## LDBPK_250110 (Uncharacterized protein) in Leishmania donovani

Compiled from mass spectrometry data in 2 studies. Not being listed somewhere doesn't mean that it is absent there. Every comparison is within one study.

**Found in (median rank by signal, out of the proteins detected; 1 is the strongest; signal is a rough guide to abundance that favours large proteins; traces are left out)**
• cultured cells; no. 3900 of 5800 (2 studies, 3700 to 4000)

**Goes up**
• Leishmania donovani ornithine decarboxylase deletion (del-odc) promastigotes; 24 h putrescine starvation vs putrescine-supplemented 0 h: 1.4-fold (n=3)
• Leishmania donovani ornithine decarboxylase deletion (del-odc) promastigotes; 48 h putrescine starvation vs putrescine-supplemented 0 h: 1.6-fold (n=3)
• Leishmania donovani spermidine synthase deletion (del-spdsyn) promastigotes; 24 h spermidine starvation vs spermidine-supplemented 0 h: 1.8-fold (n=3)
• Leishmania donovani spermidine synthase deletion (del-spdsyn) promastigotes; 48 h spermidine starvation vs spermidine-supplemented 0 h: 1.5-fold (n=3)